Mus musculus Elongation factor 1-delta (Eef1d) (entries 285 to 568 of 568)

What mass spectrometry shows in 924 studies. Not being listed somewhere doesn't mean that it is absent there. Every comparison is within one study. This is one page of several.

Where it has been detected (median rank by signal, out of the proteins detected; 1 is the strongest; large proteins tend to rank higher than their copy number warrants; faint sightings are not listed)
• small intestine  #800 of 6000 (2 studies, 630 to 960)
• kidney cortex  #430 of 1700 (2 studies, 250 to 620)
• colon epithelial cells  #720 of 4700 (5 studies, 69 to 820)
• bone marrow stromal cells  #300 of 800 (1 study)
• heart infarct border zone  #580 of 2900 (1 study)
• naive CD4+ T cells  #630 of 3500 (4 studies, 360 to 740)
• tibialis anterior muscle  #480 of 1900 (4 studies, 300 to 630)
• brain endothelial cells  #660 of 3700 (6 studies, 300 to 880)
• spinal cord neural stem cells  #810 of 5400 (1 study)
• heart left ventricle  #560 of 2500 (6 studies, 330 to 1600)
• cardiomyocytes  #450 of 1600 (4 studies, 370 to 880)
• tear fluid  #410 of 1300 (2 studies, 300 to 520)
• aortic arch  #500 of 1900 (2 studies, 500 to 510)
• synovial fluid  #510 of 2000 (1 study)
• cerebral cortex  #780 of 4500 (15 studies, middle half 620 to 1000)
• sperm  #750 of 4200 (3 studies, 440 to 860)
• cornea  #370 of 1000 (2 studies, 300 to 440)
• brown adipose tissue  #720 of 3800 (12 studies, middle half 470 to 830)
• thalamus  #840 of 5200 (2 studies, 730 to 950)
• trachea  #420 of 1300 (1 study)
• liver sinusoidal endothelial cells  #960 of 6500 (1 study)
• neural retina  #950 of 6200 (2 studies, 690 to 1200)
• kidney tubules  #960 of 6100 (2 studies, 790 to 1100)
• cortical astrocytes  #780 of 3900 (2 studies, 460 to 1100)
• subcutaneous adipose tissue  #1000 of 6200 (2 studies, 250 to 1700)
• colon epithelium (Mus musculus with Citrobacter rodentium)  #1000 of 6300 (1 study)
• tendon  #690 of 3000 (2 studies, 470 to 910)
• frontal cortex  #960 of 5400 (2 studies, 560 to 1300)
• gonadal white adipose tissue  #420 of 1000 (1 study)
• EpH4 cells  #560 of 1800 (1 study)
• circle of Willis  #830 of 4000 (1 study)
• retina  #740 of 3100 (15 studies, middle half 620 to 810)
• N9 microglia  #1100 of 6300 (1 study)
• aortic root  #670 of 2400 (1 study)
• intestinal villus  #440 of 1000 (1 study)
• hypothalamus  #860 of 3900 (9 studies, middle half 540 to 920)
• striatum  #1000 of 5100 (9 studies, middle half 950 to 1000)
• intestinal crypt (Paneth cell-enriched)  #440 of 1000 (1 study)
• brain  #970 of 4700 (44 studies, middle half 690 to 1200)
• hippocampus  #910 of 4100 (46 studies, middle half 730 to 1100)
• amniotic fluid  #330 of 530 (1 study)
• primary neurons  #1000 of 5000 (2 studies, 410 to 1600)
• intestinal smooth muscle  #450 of 960 (1 study)
• periodontal ligament  #330 of 500 (1 study)
• superior mesenteric artery  #740 of 2400 (1 study)
• alveolar type 2 cells  #930 of 3700 (1 study)
• skeletal muscle fibers  #620 of 1700 (2 studies, 610 to 630)
• hepatocellular carcinoma tumor  #510 of 1100 (1 study)
• blood myeloid cells  #1200 of 6000 (1 study)
• mixed forebrain culture  #920 of 3300 (1 study)
• corpus callosum  #1200 of 5100 (2 studies, 960 to 1300)
• gastric epithelial cells  #1100 of 4400 (1 study)
• cortex  #1100 of 4200 (3 studies, 350 to 1400)
• cornea (Mus musculus with Homo sapiens)  #480 of 830 (1 study)
• dentate gyrus  #1000 of 3800 (2 studies, 840 to 1200)
• nucleus accumbens  #690 of 1700 (4 studies, 610 to 920)
• urine  #770 of 2000 (1 study)
• ascites  #670 of 1500 (2 studies, 420 to 930)
• dorsal root ganglion macrophages  #760 of 1900 (1 study)
• heart endothelial cells  #510 of 820 (1 study)
• ileum (Mus musculus with Schistosoma mansoni)  #580 of 1100 (1 study)
• liver-recruited macrophages  #1200 of 4600 (1 study)
• flexor digitorum brevis muscle  #780 of 1700 (1 study)
• pancreatic ductal adenocarcinoma xenograft (Homo sapiens with Mus musculus)  #1000 of 2800 (1 study)
• prefrontal cortex  #1500 of 5600 (4 studies, 1200 to 2000)
• motor cortex  #930 of 2100 (1 study)
• ventral mesencephalon  #800 of 1500 (1 study)
• small mesenteric artery  #700 of 1100 (1 study)
• medial forebrain bundle  #830 of 1500 (1 study)
• mammary xenograft tumor (Homo sapiens with Mus musculus)  #2000 of 8100 (1 study)
• cortical projection neurons  #850 of 1400 (1 study)
• ventral tegmental area  #1400 of 3200 (1 study)
• monocytic MDSCs  #1100 of 1900 (1 study)
• medial prefrontal cortex  #1400 of 2400 (1 study)
• cultured hippocampal neurons  #1900 of 4400 (1 study)
• cerebrospinal fluid  #1300 of 1800 (1 study)
• nucleus pulposus  #2000 of 4300 (1 study)
• hippocampal graft (Homo sapiens with Mus musculus)  #2800 of 7600 (1 study)

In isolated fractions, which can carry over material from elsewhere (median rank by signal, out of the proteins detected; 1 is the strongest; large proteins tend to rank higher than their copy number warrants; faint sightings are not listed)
• J774 macrophages, light membranes  #22 of 3100 (1 study)
• embryonic fibroblasts, chromatin gradient fraction 3  #20 of 990 (1 study)
• embryonic fibroblasts, chromatin gradient fraction 2  #46 of 1900 (1 study)
• stem cells, chromatin  #87 of 4300 (1 study)
• iKras PDAC cells, OOPS organic phase  #73 of 2600 (1 study)
• liver, post-nuclear supernatant  #96 of 3800 (1 study)
• liver, nuclear extract  #130 of 6500 (1 study)
• C2C12 cells, cytoplasm  #140 of 6900 (1 study)
• embryonic stem cells, cytosol  #95 of 3300 (1 study)
• embryonic fibroblasts, chromatin gradient fraction 4  #72 of 1900 (1 study)
• E0771 LM2 cells, plasma membrane  #100 of 3300 (1 study)
• MH-S cells, extracellular vesicles  #120 of 4300 (1 study)
• MC38 cells, culture medium  #85 of 1800 (1 study)
• gonadal white adipocytes, culture medium  #180 of 6900 (1 study)
• hepatic stellate cells, cytosol  #120 of 3100 (1 study)
• astrocytes, culture medium  #140 of 3400 (1 study)
• Matrigel, extracellular matrix  #54 of 460 (1 study)
• kidney, nuclear extract  #220 of 7200 (1 study)
• embryonic fibroblasts, membranes  #170 of 3700 (1 study)
• mesothelial cells, cytosol  #180 of 4200 (1 study)
• embryonic stem cells, nucleus  #180 of 4200 (3 studies, 72 to 720)
• lung, nuclear extract  #250 of 7400 (1 study)
• bone marrow, cytoplasm  #250 of 7300 (1 study)
• retina, membranes  #220 of 4200 (1 study)
• pancreas, soluble fraction  #220 of 4000 (1 study)
• bone marrow neutrophils, neutrophil extracellular traps  #250 of 4600 (1 study)
• small intestinal epithelial cells, cytosol  #260 of 4900 (1 study)
• embryonic fibroblasts, cytoplasm  #160 of 2000 (1 study)
• RAW264.7 cells, extracellular vesicles  #120 of 930 (1 study)
• primary hepatocytes, culture medium  #200 of 2900 (1 study)
• liver, extracellular vesicles  #140 of 1400 (1 study)
• RAW264.7 cells, culture medium  #100 of 680 (1 study)
• liver, cytoplasm  #330 of 6600 (1 study)
• cortical neurons, membranes  #180 of 1900 (1 study)
• GT1-7 cells, light organelle pellet  #250 of 3500 (1 study)
• cancer-associated fibroblasts, culture medium  #240 of 3400 (1 study)
• SCLC cells, extracellular vesicles  #200 of 2300 (1 study)
• embryonic stem cells, nuclear extract  #240 of 3200 (2 studies, 68 to 420)
• neocortex, 80S ribosomes  #210 of 2200 (1 study)
• Engelbreth-Holm-Swarm sarcoma, extracellular matrix  #190 of 1600 (1 study)
• GT1-7 cells, mitochondria  #270 of 3400 (1 study)
• skeletal muscle, soluble fraction  #260 of 3100 (1 study)
• triceps brachii muscle, soluble fraction  #130 of 720 (1 study)
• Tm1 cells, culture medium  #160 of 940 (1 study)
• bone marrow neutrophils, neutrophil extracellular traps (Mus musculus with SFTS virus)  #350 of 4200 (1 study)
• 9091 pancreatic cancer cells, culture medium  #290 of 2700 (1 study)
• pancreatic cancer cells, culture medium  #290 of 2800 (1 study)
• Melan-a cells, culture medium  #160 of 850 (1 study)
• MC3T3-E1 osteoblasts, extracellular vesicles  #140 of 650 (1 study)
• pancreatic cancer cell lines, culture medium  #150 of 650 (1 study)
• cytotoxic T cells, extracellular vesicles  #140 of 590 (1 study)
• small intestinal epithelial cells, membranes  #470 of 6400 (1 study)
• cytotoxic T cells, culture medium  #190 of 1000 (1 study)
• forebrain, ribosome-enriched fraction  #120 of 400 (1 study)
• liver, membranes  #360 of 3500 (1 study)
• hepatic stellate cells, membranes  #380 of 3900 (1 study)
• embryonic tissues, ribosomes  #150 of 570 (1 study)
• iKras PDAC cells, RNA-bound proteins (OOPS interface)  #300 of 2200 (1 study)
• pluripotent stem cells, chromatin  #480 of 5600 (1 study)
• skeletal muscle, cytosol  #250 of 1500 (1 study)
• embryonic fibroblasts, culture medium  #320 of 2300 (2 studies, 200 to 430)
• RAW264.7 osteoclast-like cells, extracellular vesicles  #170 of 610 (1 study)
• embryonic stem cells, ribosome pellet  #190 of 730 (1 study)
• mesothelial cells, membranes  #530 of 6000 (1 study)
• Neuro-2a cells, soluble fraction  #240 of 1300 (1 study)
• T-cell blasts, exosomes  #410 of 3500 (1 study)
• bone marrow, membranes  #640 of 8500 (1 study)
• embryonic stem cells, ribosome-associated proteins  #190 of 730 (1 study)
• induced regulatory T cells, cell surface  #350 of 2400 (1 study)
• neocortex, polysomes  #320 of 2000 (1 study)
• fibroblasts, culture medium  #320 of 1900 (2 studies, 270 to 370)
• cortical cultures, culture medium  #360 of 2500 (1 study)
• 4T1 cells, extracellular vesicles  #240 of 1100 (1 study)
• dental epithelium, nucleus  #350 of 2000 (1 study)
• Renca cells, extracellular vesicles  #230 of 840 (1 study)
• RAW264.7 cells, phagosomes  #420 of 2800 (1 study)
• C2C12 cells, nucleus  #610 of 5800 (1 study)
• bone marrow-derived macrophages, culture medium  #280 of 1200 (1 study)
• epiblast stem cells, chromatin  #510 of 4000 (1 study)
• 3T3-J2 fibroblasts, culture medium  #270 of 1100 (1 study)
• intestinal organoids, mitochondria  #430 of 2700 (1 study)
• prostate dorsolateral lobe, extracellular matrix  #290 of 1200 (1 study)
• 8661 pancreatic cancer cells, culture medium  #440 of 2600 (1 study)
• T-cell blasts, T-cell immunological synaptosomes  #500 of 3300 (1 study)
• cortical cultures, culture medium (Mus musculus with Human alphaherpesvirus 1)  #480 of 2600 (1 study)
• heart, membranes  #580 of 3800 (2 studies, 580 to 590)
• brain endothelial cells, culture medium  #430 of 2000 (1 study)
• skeletal muscle, insoluble fraction  #400 of 1800 (1 study)
• retina photoreceptor segments, photoreceptor segments  #530 of 3000 (1 study)
• primary myoblasts, cytoplasm  #600 of 3800 (1 study)
• brain microvessels, microvascular fragments  #970 of 9100 (1 study)
• cerebral cortex, cytosol  #930 of 8200 (1 study)
• hippocampus, cytosol  #920 of 7800 (1 study)
• brain endothelial cells, extracellular vesicles  #780 of 4900 (1 study)
• inferior colliculus, synaptosome-enriched P2 fraction  #760 of 4700 (1 study)
• macrophages, ribosomes  #420 of 1400 (1 study)
• embryonic stem cells, mitotic chromosomes  #630 of 3100 (1 study)
• striatum, synaptosomes  #1000 of 7800 (1 study)
• gastrocnemius muscle, soluble fraction  #750 of 4300 (1 study)
• brown adipocytes, mitochondria  #660 of 3200 (1 study)
• lung, soluble fraction  #510 of 1900 (1 study)
• cerebellum, synaptic membranes  #650 of 3000 (1 study)
• lung, insoluble fraction  #540 of 2000 (1 study)
• tail tendon, soluble fraction  #640 of 2600 (1 study)
• embryonic stem cells, chromatin  #830 of 3500 (3 studies, 520 to 1600)
• retina outer nuclear layer, outer nuclear layer  #910 of 3200 (1 study)
• early differentiated embryonic stem cells, chromatin  #1100 of 4200 (1 study)
• brain and spinal cord, myelin  #1100 of 4400 (1 study)
• cerebral cortex, synaptosomes  #1300 of 6400 (2 studies, 1300 to 1400)
• heart left ventricle, soluble fraction  #1100 of 3800 (1 study)
• brown adipose tissue, mitochondria  #1200 of 4300 (1 study)
• hippocampus, synaptosomes  #1300 of 5000 (3 studies, 730 to 1300)
• cerebral cortex, synaptoneurosomes  #1700 of 8600 (1 study)

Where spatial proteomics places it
• cytosol (UniProt gives nucleus)  RAW264.7 cells
• cytoplasm  liver

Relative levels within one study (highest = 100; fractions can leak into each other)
• thymus 100, spleen 70, lung 22, kidney 9
• liver 100, kidney 61, brain 39
• liver 100, bone marrow 88, skeletal muscle 79, gonadal adipose tissue 64, down to small intestine 19
• dorsal root ganglion 100, paw skin 80, sciatic nerve 48, dorsal spinal cord 32
• fractions of 4T1 cells: 2800 g pellet 100, large extracellular vesicles 65, blebbisomes 33, small extracellular vesicles 28, down to motile vesicles 9

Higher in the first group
• LPS + IL-4 stimulation vs naive, in primary B cells from mouse lymph nodes, activated in culture: 2x (n=3)
• activated vs naive, in primary B cells from mouse lymph nodes: 2.2x (n=3)
• LPS and IL-4 (24 h) vs naive, in CD19+ B cells sorted from lymph nodes of adult C57BL/6 mice: 1.9x (n=3)
• anti-IgM (40 h) vs naive, in B cells purified from lymph nodes of adult C57BL/6 mice: 1.8x (n=3)
• anti-IgM + anti-CD40 (40 h) vs naive, in B cells purified from lymph nodes of adult C57BL/6 mice: 1.9x (n=3)
• anti-IgM + anti-CD40 + IL-4 (40 h) vs naive, in B cells purified from lymph nodes of adult C57BL/6 mice: 1.8x (n=3)
• anti-IgM + IL-4 (40 h) vs naive, in B cells purified from lymph nodes of adult C57BL/6 mice: 1.5x (n=3)
• Compound 27 Elovl1 inhibitor (7 days) vs vehicle, in membrane fraction of bone marrow cells from INR leukemic mice co-cultured with bone marrow endothelial cells: 1.5x (n=3)
• PGN4.9 nanoadjuvant vs no nanoadjuvant, in IL-4-polarised macrophages, in bone marrow-derived macrophages from C57BL/6 mice differentiated in culture with M-CSF: 1.9x (n=3)
• CD3/CD28 stimulation for 48 h vs not stimulated, Foxk1 knockout, in CD8+ T cells from wild-type mice: 1.7x (n=4)
• neonatal vs normal-hearing adult, in cochleae of male BALB/c mice vs cochleae of adult male BALB/c mice: 1.8x (n=3)
• serum/LIF steady state vs 2iL ground state, in mouse E14Tg2a embryonic stem cells: 1.6x (n=3)
• Bud23 knockout (Mck-Cre) vs Cre-negative littermate control, in hearts of 26-day-old Bud23 fl/fl mice: 2.2x (n=3)
• heterozygous Chchd10 mutant knock-in vs wild type, in heart tissue of mice: 1.4x (n=4)
• desmin knock-out vs wild type, in left ventricular cardiac tissue of six-month-old mice: 1.6x (n=5)
• high-fat diet-induced obesity vs chow-fed control, in inguinal white adipose tissue of adult male C57BL/6J mice: 2x (n=5)
• Coxiella burnetii infection vs uninfected, in extracellular vesicles from J774 mouse macrophage cultures: 2.6x
• hepatocyte Tsc1 knockout with RagA GTP vs wild type, in livers of adult female mice after 24 h fasting: 1.5x (n=4)
• IL-4 vs untreated, in cultured primary mouse mast cells: 1.7x (n=4)
• IgE and IL-4 vs untreated, in cultured primary mouse mast cells: 1.6x (n=4)
• IL-4 and IL-33 vs untreated, in cultured primary mouse mast cells: 1.6x (n=4)
• 24 h activation with anti-CD3/CD28 vs resting, young mice, in naive CD4+ T cells purified from spleens of mice: 2.4x (n=3)
• valinomycin vs vehicle, in mouse NIH-3T3 fibroblasts: 1.7x (n=3)
• Tmem232 knockout vs wild type, in sperm from the cauda epididymis of 8-week-old male mice: 1.7x (n=3)
• activated (CD11a-positive) vs control (CD11a-negative) CD4+ T cells, in wild-type mice, in flow-sorted splenic CD4+ T cells from Plasmodium chabaudi-infected mice at day 6 of infection: 1.7x (n=3)
• activated (CD11a-positive) vs control (CD11a-negative) CD4+ T cells, in P2rx7 knockout mice, in flow-sorted splenic CD4+ T cells from Plasmodium chabaudi-infected mice at day 6 of infection: 1.8x (n=3)
• smooth muscle-specific LRP1 knockout vs wild type, in superior mesenteric artery of 14-week-old mice: 2.5x (n=4)

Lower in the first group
• MYCi361 vs untreated, both activated, in primary B cells from mouse lymph nodes: 1.6x (n=3)
• C. rodentium-attached vs non-attached cells, CRM12 infection at 6 dpi, in EpCAM+ colonic epithelial cells sorted from distal colon of C57BL/6 mice: 1.4x (n=3)
• mTOR inhibitor (48 h) vs untreated, in mouse E14 embryonic stem cells: 1.7x (n=3)
• Ssbp1 knockout vs control, in ultrapure mitochondria isolated from hearts of 17-week-old mice: 1.6x (n=5)
• day 4 neutrophils vs day 0 progenitors, control cells, in neutrophils differentiated from mouse Hoxb8 cells for 4 days vs mouse Hoxb8 cell-derived progenitors, before differentiation: 1.9x (n=3)
• K6W-Ub transgenic vs wild type, at postnatal day 1, in whole lenses of postnatal day 1 C57BL/6J mice: 1.3x (n=3)
• postnatal day 30 vs postnatal day 1, wild type, in whole lenses of postnatal day 30 C57BL/6J mice vs whole lenses of postnatal day 1 C57BL/6J mice: 1.6x (n=3)
• 32 °C vs 37 °C, both in 350 mOsm/l medium, in quiescent primary lung fibroblasts from mice, grown to confluence in culture: 1.4x (n=2)
• tirapazamine-resistant subline (kept in 5 µM tirapazamine) vs parental line, in mouse MH22a hepatoma cells: 1.3x (n=3)
• 24 h 2D culture of primary hepatocytes vs whole liver, in primary hepatocytes isolated from liver of adult male C57BL/6NTac mice and 2D-cultured vs liver of adult male C57BL/6NTac mice: 2.3x (n=8)
• DMXAA (4 h) vs DMSO, in serum-free conditioned medium of mouse RAW264.7 macrophage cells: 1.6x (n=3)
• old vs young, in back skin of mice: 1.6x (n=4)
• Mov10l1 conditional knockout vs littermate control, in testes of adult mice: 1.5x (n=5)

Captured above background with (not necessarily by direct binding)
• astrocyte TurboID pull-down vs tdTomato control pull-down, both PBS-injected, in streptavidin pull-downs of biotinylated proteins from cortex of adult mice with astrocyte-specific AAV expression: 5.7x (n=3)
• astrocyte TurboID pull-down vs tdTomato control pull-down, both LPS-injected, in streptavidin pull-downs of biotinylated proteins from cortex of adult mice with astrocyte-specific AAV expression: 8.8x (n=3)
• TH-Cre;Rosa26-TurboID biotinylated-protein pull-down vs wild-type without TurboID, in streptavidin pull-downs from brainstem of adult mice: 2.1x (n=3)
• Aldh1l1-TurboID astrocyte pull-down vs no-TurboID control pull-down, in streptavidin pull-downs from cortex of adult mice: 2x (n=5)
• Camk2a-TurboID neuron pull-down vs no-TurboID control pull-down, in streptavidin pull-downs from cortex of adult mice: 2.1x (n=3)
• PROX1 pull-down vs control IgG, in anti-PROX1 and control IgG chromatin pull-downs from crosslinked nuclear extracts of liver of adult C57BL/6N mice: 3.5x (n=4)
• APEX2-CCNF biotinylation with biotin-phenol vs without biotin-phenol, in streptavidin pull-downs from mouse N2a cells stably expressing myc-APEX2-CCNF: 7.9x (n=3)
• anti-DDX41 pull-down from wild-type vs IgG control pull-down, in anti-DDX41 or IgG immunoprecipitates from mouse retina: 39x (n=4)

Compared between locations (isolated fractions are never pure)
• MoVes vs small EVs, in extracellular vesicles from mouse 4T1 breast cancer cells: 3x lower (n=3)
• MoVes vs large EVs, in extracellular vesicles from mouse 4T1 breast cancer cells: 8.8x lower (n=3)
• cerebellum vs hippocampus, males, in Mus musculus synaptic membranes: 1.8x higher (n=4)
• dorsal spinal cord vs dorsal root ganglia, in Mus musculus: 3.1x lower (n=6)
• kidney vs brain, in Mus musculus: 1.5x higher (n=2)
• kidney vs liver, ZT4, in Mus musculus nuclear extract: 1.7x lower (n=3)
• kidney vs liver, ZT7, in Mus musculus nuclear extract: 2.1x lower (n=3)
• kidney vs liver, ZT10, in Mus musculus nuclear extract: 2.8x lower (n=3)
• liver vs brain, in Mus musculus: 1.6x higher (n=2)
• liver vs brain, in Mus musculus: 2.5x higher (n=2)
• lung vs kidney, in Mus musculus: 2x higher (n=3)
• lung vs liver, in Mus musculus membranes: 1.8x lower (n=3)
• lung vs liver, ZT7, in Mus musculus nuclear extract: 2.5x lower (n=3)
• sorted mast cells vs total peritoneal exudate cells, in Mus musculus: 1.6x lower (n=6)
• outer nuclear layer vs photoreceptor segments, in control mice, in Mus musculus: 2.3x lower (n=6)
• TIS vs parental cell lysate, in Mus musculus T-cell blasts: 2.4x lower (n=3)
• exosomes vs parental cell lysate, in Mus musculus T-cell blasts: 6.2x lower (n=3)
• TIS vs parental cell lysate, in Mus musculus T-cell blasts: 4.5x lower (n=3)
• exosomes vs parental cell lysate, in Mus musculus T-cell blasts: 1.9x lower (n=3)

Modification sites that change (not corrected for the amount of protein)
• S133 phosphorylation (P57776): TNF vs untreated, both insulin-stimulated, in mouse 3T3-L1 adipocytes differentiated in culture: 1.6x higher (n=4)
• S133 phosphorylation (P57776): HBSS starvation (1 h) vs fed DMEM, in ULK1-re-expressing cells, in ULK1/ULK2 double knockout mouse embryonic fibroblasts: 2.4x higher (n=5)
• S133 phosphorylation (P57776): pilocarpine-induced status epilepticus vs mock treatment, both 4 h after, diazepam given to both, in hippocampus of adult male C57BL/6N mice: 1.4x lower (n=4)
• S133 phosphorylation (P57776): long-acting glucagon analogue vs vehicle, chow diet, in liver of mice: 2.1x lower (n=4)
• S162 phosphorylation (P57776): hepatocyte-specific Lkb1 knockout vs wild type, refed state, in liver of adult male mice refed for 4 h after an 18 h fast: 5.4x higher (n=3)
• S37 phosphorylation (P57776): insulin (100 nM, 10 min) vs no insulin, in antimycin A-treated cells, in mouse 3T3-L1 adipocytes differentiated in culture: 4.2x lower (n=4)
• S37 phosphorylation (P57776): HBSS starvation (1 h) vs fed DMEM, in ULK1-re-expressing cells, in ULK1/ULK2 double knockout mouse embryonic fibroblasts: 1.5x higher (n=5)
• S44 phosphorylation (P57776): wild-type ULK1 vs kinase-dead ULK1, in mouse embryonic fibroblast lysate immobilized on beads, on-bead in vitro kinase assay: 9.5x higher (n=3)
• S60 phosphorylation (P57776): Ybx1 shRNA knockdown vs non-targeting shRNA, in mouse Ba/F3 pro-B cells expressing JAK2 V617F: 1.5x higher (n=4)
• S60 phosphorylation (P57776): wild-type ULK1 vs kinase-dead ULK1, in mouse embryonic fibroblast lysate immobilized on beads, on-bead in vitro kinase assay: 27x higher (n=3)
• S64 phosphorylation (P57776): human ULK1 re-expression vs vector control, both starved in HBSS, in ULK1/ULK2 double knockout mouse embryonic fibroblasts: 9.1x higher (n=5)
• S64 phosphorylation (P57776): wild-type ULK1 vs kinase-dead ULK1, in mouse embryonic fibroblast lysate immobilized on beads, on-bead in vitro kinase assay: 22x higher (n=3)
• S64 phosphorylation (P57776): 72 h of epiblast-like cell induction vs untreated, in mouse embryonic stem cells (E14TG2a) differentiated towards epiblast-like cells: 2.9x lower (n=4)
• T129 phosphorylation (P57776): insulin (100 nM, 10 min) vs no insulin, in MPQ-treated cells, in mouse 3T3-L1 adipocytes differentiated in culture: 4.6x higher (n=4)
• T147 phosphorylation (P57776): chronic insulin vs untreated, both insulin-stimulated, in mouse 3T3-L1 adipocytes differentiated in culture: 1.5x higher (n=4)
• T147 phosphorylation (P57776): N4 peptide-MHC-I tetramer (30 s) vs unstimulated, in short-term expanded OT-I CD8+ T cells from mouse lymph nodes and spleens, cultured with anti-CD3/anti-CD28 and IL-2: 3.7x lower (n=3)
• T147 phosphorylation (P57776): N4 peptide-MHC-I tetramer (300 s) vs unstimulated, in short-term expanded OT-I CD8+ T cells from mouse lymph nodes and spleens, cultured with anti-CD3/anti-CD28 and IL-2: 4x lower (n=3)
• T147 phosphorylation (P57776): HBSS starvation (1 h) vs fed DMEM, in ULK1-re-expressing cells, in ULK1/ULK2 double knockout mouse embryonic fibroblasts: 2.2x higher (n=5)
• T147 phosphorylation (P57776): pilocarpine-induced status epilepticus vs mock treatment, both 4 h after, diazepam given to both, in hippocampus of adult male C57BL/6N mice: 1.5x lower (n=4)